PE 16:1_22:1

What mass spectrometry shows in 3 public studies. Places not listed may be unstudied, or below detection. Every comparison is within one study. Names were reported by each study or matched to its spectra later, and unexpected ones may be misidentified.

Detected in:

- MDA-MB-231 cells (Homo sapiens)	2 studies
- KPC cells (Mus musculus)	1 study
- optic tectum (Xenopus laevis)	1 study

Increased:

- Zeb1 stable knockdown vs shCtrl control [human MDA-MB-231 breast cancer cells]: 6.2× (n=9)